== rsa-2, Regulator of spindle assembly protein 2, Caenorhabditis elegans [G5EFV3] ==

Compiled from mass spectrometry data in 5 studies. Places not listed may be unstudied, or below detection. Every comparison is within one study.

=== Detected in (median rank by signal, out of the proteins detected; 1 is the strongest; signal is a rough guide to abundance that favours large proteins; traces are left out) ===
* embryo — rank 1300 of 1900 (1 study)
* whole animal — rank 3400 of 5200 (2 studies, 2700 to 4100)

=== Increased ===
* day 6 vs day 0, wild type [insoluble protein aggregates from Caenorhabditis elegans]: 3.8-fold (n=3)
* cisplatin (300 ug/ml, 6 h) vs untreated, in sek-1 mutants [1-day-old adult Caenorhabditis elegans sek-1 mutant worms]: 1.3-fold (n=4)